== I79_002427, Fatty acid synthase, Cricetulus griseus ==

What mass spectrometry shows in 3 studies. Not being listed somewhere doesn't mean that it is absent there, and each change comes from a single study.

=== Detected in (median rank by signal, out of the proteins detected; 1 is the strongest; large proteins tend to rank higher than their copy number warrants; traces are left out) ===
- CHO cells | #14 of 1100 (1 study)
- V79 cells | #230 of 2200 (1 study)

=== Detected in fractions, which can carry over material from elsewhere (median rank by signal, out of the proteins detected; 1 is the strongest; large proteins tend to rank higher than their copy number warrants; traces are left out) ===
- CHO cells, subcellular fractions pooled | #74 of 4600 (1 study)